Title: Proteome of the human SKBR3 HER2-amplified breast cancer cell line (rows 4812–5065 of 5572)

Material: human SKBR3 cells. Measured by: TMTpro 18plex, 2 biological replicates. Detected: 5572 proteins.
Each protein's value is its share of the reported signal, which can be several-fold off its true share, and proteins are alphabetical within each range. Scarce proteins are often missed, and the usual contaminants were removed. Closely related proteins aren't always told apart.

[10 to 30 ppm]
ABCB8 – Mitochondrial potassium channel ATP-binding subunit
ABCD4 – Lysosomal cobalamin transporter ABCD4
ABHD4 – (Lyso)-N-acylphosphatidylethanolamine lipase
ABTB2 – Ankyrin repeat and BTB/POZ domain-containing protein 2
ADD3 – Gamma-adducin
AGPAT1 – 1-acyl-sn-glycerol-3-phosphate acyltransferase alpha
ALG11 – GDP-Man:Man(3)GlcNAc(2)-PP-Dol alpha-1,2-mannosyltransferase
ALG2 – Alpha-1,3/1,6-mannosyltransferase ALG2
ALS2 – Alsin
AMFR – E3 ubiquitin-protein ligase AMFR
ANKRD13A – Ankyrin repeat domain-containing protein 13A
ANKRD16 – Ankyrin repeat domain-containing protein 16
ANKRD22 – Ankyrin repeat domain-containing protein 22
ARAF – Serine/threonine-protein kinase A-Raf
ARHGAP27 – Rho GTPase-activating protein 27
ARHGAP4 – Rho GTPase-activating protein 4
ARHGEF26 – Rho guanine nucleotide exchange factor 26
ARL6IP1 – ADP-ribosylation factor-like protein 6-interacting protein 1
ARL8A – ADP-ribosylation factor-like protein 8A
ARMCX3 – Armadillo repeat-containing X-linked protein 3
ASH1L – Histone-lysine N-methyltransferase ASH1L
ASPM – Abnormal spindle-like microcephaly-associated protein
ATP11B – Phospholipid-transporting ATPase IF
BAP1 – Ubiquitin carboxyl-terminal hydrolase BAP1
BLOC1S2 – Biogenesis of lysosome-related organelles complex 1 subunit 2
BRAF – Serine/threonine-protein kinase B-raf
BRDT – Bromodomain testis-specific protein
C5orf24 – UPF0461 protein C5orf24
C7orf25 – UPF0415 protein C7orf25
CADM1 – Cell adhesion molecule 1
CASP10 – Caspase-10
CBS – Cystathionine beta-synthase
CBX2 – Chromobox protein homolog 2
CCDC88A – Girdin
CCN1 – CCN family member 1
CCNY – Cyclin-Y
CD36 – Platelet glycoprotein 4
CDC42EP4 – Cdc42 effector protein 4
CDCA2 – Cell division cycle-associated protein 2
CDCA8 – Borealin
CDK11B – Cyclin-dependent kinase 11B
CDK4 – Cyclin-dependent kinase 4
CELSR1 – Cadherin EGF LAG seven-pass G-type receptor 1
CERS6 – Ceramide synthase 6
CHCHD3 – MICOS complex subunit MIC19
CHST14 – Carbohydrate sulfotransferase 14
CKS1B – Cyclin-dependent kinases regulatory subunit 1
CLOCK – Circadian locomoter output cycles protein kaput
CMIP – C-Maf-inducing protein
CNOT11 – CCR4-NOT transcription complex subunit 11
CNPY3 – Protein canopy homolog 3
COMMD10 – COMM domain-containing protein 10
COMMD6 – COMM domain-containing protein 6
COPS7A – COP9 signalosome complex subunit 7a
COQ8B – Atypical kinase COQ8B, mitochondrial
CRELD1 – Protein disulfide isomerase CRELD1
CTSB – Cathepsin B
CXorf38 – Uncharacterized protein CXorf38
CYB561A3 – Lysosomal membrane ascorbate-dependent ferrireductase CYB561A3
DALRD3 – DALR anticodon-binding domain-containing protein 3
DENND1A – DENN domain-containing protein 1A
DENND2D – DENN domain-containing protein 2D
DHRS11 – Dehydrogenase/reductase SDR family member 11
DPYD – Dihydropyrimidine dehydrogenase [NADP(+)]
DR1 – Protein Dr1
DSC2 – Desmocollin-2
DTL – Denticleless protein homolog
DTNBP1 – Dysbindin
E2F4 – Transcription factor E2F4
EDRF1 – Erythroid differentiation-related factor 1
EFCAB14 – EF-hand calcium-binding domain-containing protein 14
EIF4EBP1 – Eukaryotic translation initiation factor 4E-binding protein 1
ELF1 – ETS-related transcription factor Elf-1
ELMO1 – Engulfment and cell motility protein 1
EMC3 – ER membrane protein complex subunit 3
EPG5 – Ectopic P granules protein 5 homolog
EPHB3 – Ephrin type-B receptor 3
EPHX4 – Epoxide hydrolase 4
EXT2 – Exostosin-2
EXTL2 – Exostosin-like 2
FADS1 – Acyl-CoA (8-3)-desaturase
FAM3A – Protein FAM3A
FBXO4 – F-box only protein 4
FER – Tyrosine-protein kinase Fer
GALNS – N-acetylgalactosamine-6-sulfatase
GANC – Neutral alpha-glucosidase C
GLCE – D-glucuronyl C5-epimerase
GPAT3 – Glycerol-3-phosphate acyltransferase 3
GPATCH2 – G patch domain-containing protein 2
IBTK – Inhibitor of Bruton tyrosine kinase
ICA1 – Islet cell autoantigen 1
IMP3 – U3 small nucleolar ribonucleoprotein protein IMP3
INTS15 – Integrator complex subunit 15
IQGAP2 – Ras GTPase-activating-like protein IQGAP2
JMJD1C – Probable JmjC domain-containing histone demethylation protein 2C
KAT2A – Histone acetyltransferase KAT2A
KDM1B – Lysine-specific histone demethylase 2
KDM5A – Lysine-specific demethylase 5A
KIAA1191 – Putative monooxygenase p33MONOX
KIF18A – Kinesin-like protein KIF18A
KIF1B – Kinesin-like protein KIF1B
KLHL13 – Kelch-like protein 13
LCLAT1 – Lysocardiolipin acyltransferase 1
LIN9 – Protein lin-9 homolog
LPXN – Leupaxin
LSM7 – U6 snRNA-associated Sm-like protein LSm7
MAFF – Transcription factor MafF
MASTL – Serine/threonine-protein kinase greatwall
MBNL2 – Muscleblind-like protein 2
MFAP1 – Microfibrillar-associated protein 1
MFN2 – Mitofusin-2
MFSD6 – Major facilitator superfamily domain-containing protein 6
MIER1 – Mesoderm induction early response protein 1
MOCS1 – Molybdenum cofactor biosynthesis protein 1
MOCS2 – Molybdopterin synthase sulfur carrier subunit
MORF4L2 – Mortality factor 4-like protein 2
MPDZ – Multiple PDZ domain protein
MRFAP1 – MORF4 family-associated protein 1
MRPL21 – Large ribosomal subunit protein bL21m
MRPL42 – Large ribosomal subunit protein mL42
MSL2 – E3 ubiquitin-protein ligase MSL2
MTARC1 – Mitochondrial amidoxime-reducing component 1
MTFMT – Methionyl-tRNA formyltransferase, mitochondrial
NAA38 – N-alpha-acetyltransferase 38, NatC auxiliary subunit
NCOA6 – Nuclear receptor coactivator 6
NEDD4 – E3 ubiquitin-protein ligase NEDD4
NFX1 – Transcriptional repressor NF-X1
NFYC – Nuclear transcription factor Y subunit gamma
NIPA2 – Magnesium transporter NIPA2
NMNAT1 – Nicotinamide/nicotinic acid mononucleotide adenylyltransferase 1
NOL8 – Nucleolar protein 8
NOPCHAP1 – NOP protein chaperone 1
NPTN – Neuroplastin
NT5E – 5'-nucleotidase
NUDCD2 – NudC domain-containing protein 2
NUDT8 – Mitochondrial coenzyme A diphosphatase NUDT8
NUF2 – Kinetochore protein Nuf2
NUP42 – Nucleoporin NUP42
OGDHL – 2-oxoglutarate dehydrogenase-like, mitochondrial
OSBPL10 – Oxysterol-binding protein-related protein 10
PAAF1 – Proteasomal ATPase-associated factor 1
PARD6B – Partitioning defective 6 homolog beta
PAXIP1 – PAX-interacting protein 1
PCED1B – PC-esterase domain-containing protein 1B
PDK1 – [Pyruvate dehydrogenase (acetyl-transferring)] kinase isozyme 1, mitochondrial
PDP1 – [Pyruvate dehydrogenase [acetyl-transferring]]-phosphatase 1, mitochondrial
PHACTR4 – Phosphatase and actin regulator 4
PIK3R2 – Phosphatidylinositol 3-kinase regulatory subunit beta
PIP4K2A – Phosphatidylinositol 5-phosphate 4-kinase type-2 alpha
PLEKHG3 – Pleckstrin homology domain-containing family G member 3
PLEKHG4 – Puratrophin-1
PLEKHH3 – Pleckstrin homology domain-containing family H member 3
PLIN2 – Perilipin-2
POFUT2 – GDP-fucose protein O-fucosyltransferase 2
POLA2 – DNA polymerase alpha subunit B
POMGNT1 – Protein O-linked-mannose beta-1,2-N-acetylglucosaminyltransferase 1
POMGNT2 – Protein O-linked-mannose beta-1,4-N-acetylglucosaminyltransferase 2
PPP1CA – Serine/threonine-protein phosphatase PP1-alpha catalytic subunit
PPP1R13B – Apoptosis-stimulating of p53 protein 1
PPP2CA – Serine/threonine-protein phosphatase 2A catalytic subunit alpha isoform
PRDM2 – PR domain zinc finger protein 2
PRKAB2 – 5'-AMP-activated protein kinase subunit beta-2
PRKACA – cAMP-dependent protein kinase catalytic subunit alpha
PRKD2 – Serine/threonine-protein kinase D2
PROCR – Endothelial protein C receptor
PSMB9 – Proteasome subunit beta type-9
PTER – N-acetyltaurine hydrolase
PTK2B – Protein-tyrosine kinase 2-beta
PWP1 – Periodic tryptophan protein 1 homolog
PWWP2A – PWWP domain-containing protein 2A
QNG1 – Queuosine 5'-phosphate N-glycosylase/hydrolase
QSOX1 – Sulfhydryl oxidase 1
RAB23 – Ras-related protein Rab-23
RAB24 – Ras-related protein Rab-24
RAB34 – Ras-related protein Rab-34
RANBP6 – Ran-binding protein 6
RBFOX2 – RNA binding protein fox-1 homolog 2
RBSN – Rabenosyn-5
RC3H2 – Roquin-2
RCCD1 – RCC1 domain-containing protein 1
REEP4 – Receptor expression-enhancing protein 4
RELB – Transcription factor RelB
RFTN1 – Raftlin
RLIG1 – RNA ligase 1
RLIM – E3 ubiquitin-protein ligase RLIM
RNF10 – E3 ubiquitin-protein ligase RNF10
RNF145 – RING finger protein 145
RRAS2 – Ras-related protein R-Ras2
RSBN1L – Lysine-specific demethylase RSBN1L
RSRC2 – Arginine/serine-rich coiled-coil protein 2
S100A10 – Protein S100-A10
SCRN3 – Secernin-3
SELENOH – Selenoprotein H
SEPTIN6 – Septin-6
SH3BGRL3 – SH3 domain-binding glutamic acid-rich-like protein 3
SHCBP1 – SHC SH2 domain-binding protein 1
SLBP – Histone RNA hairpin-binding protein
SLC12A7 – Solute carrier family 12 member 7
SLC4A2 – Anion exchange protein 2
SMAP1 – Stromal membrane-associated protein 1
SMG6 – Telomerase-binding protein EST1A
SMG7 – Nonsense-mediated mRNA decay factor SMG7
SNAP29 – Synaptosomal-associated protein 29
SNCA – Alpha-synuclein
SNX18 – Sorting nexin-18
SORBS2 – Sorbin and SH3 domain-containing protein 2
SPAG1 – Sperm-associated antigen 1
SRXN1 – Sulfiredoxin-1
SSR3 – Translocon-associated protein subunit gamma
STARD3 – StAR-related lipid transfer protein 3
STIL – SCL-interrupting locus protein
STK26 – Serine/threonine-protein kinase 26
STXBP4 – Syntaxin-binding protein 4
SYNJ1 – Synaptojanin-1
SYTL1 – Synaptotagmin-like protein 1
TAF4 – Transcription initiation factor TFIID subunit 4
TAF9B – Transcription initiation factor TFIID subunit 9B
TBCC – Tubulin-specific chaperone C
TFAP2D – Transcription factor AP-2-delta
TLE3 – Transducin-like enhancer protein 3
TMED7 – Transmembrane emp24 domain-containing protein 7
TNRC6A – Trinucleotide repeat-containing gene 6A protein
TOM1L1 – TOM1-like protein 1
TRAF7 – E3 ubiquitin-protein ligase TRAF7
TRAM2 – Translocating chain-associated membrane protein 2
TRAPPC2L – Trafficking protein particle complex subunit 2-like protein
TTC17 – Tetratricopeptide repeat protein 17
TUBB4B – Tubulin beta-4B chain
TXNRD2 – Thioredoxin reductase 2, mitochondrial
UBA7 – Ubiquitin-like modifier-activating enzyme 7
UBE2E1 – Ubiquitin-conjugating enzyme E2 E1
UBE2R2 – Ubiquitin-conjugating enzyme E2 R2
UBL5 – Ubiquitin-like protein 5
UBXN6 – UBX domain-containing protein 6
UQCC6 – Ubiquinol-cytochrome c reductase complex assembly factor 6
UQCRH – Cytochrome b-c1 complex subunit 6, mitochondrial
UROD – Uroporphyrinogen decarboxylase
VPS26C – Vacuolar protein sorting-associated protein 26C
VPS37B – Vacuolar protein sorting-associated protein 37B
VPS4A – Vacuolar protein sorting-associated protein 4A
WDR45 – WD repeat domain phosphoinositide-interacting protein 4
WDR54 – WD repeat-containing protein 54
WWC1 – Protein KIBRA
YEATS2 – YEATS domain-containing protein 2
ZBTB7B – Zinc finger and BTB domain-containing protein 7B
ZC3HAV1L – Zinc finger CCCH-type antiviral protein 1-like
ZFP36L2 – mRNA decay activator protein ZFP36L2
ZFYVE1 – Zinc finger FYVE domain-containing protein 1
ZFYVE26 – Zinc finger FYVE domain-containing protein 26
ZMYM2 – Zinc finger MYM-type protein 2
ZNF148 – Zinc finger protein 148
ZNF318 – Zinc finger protein 318
ZNF511 – Zinc finger protein 511
ZNHIT2 – Zinc finger HIT domain-containing protein 2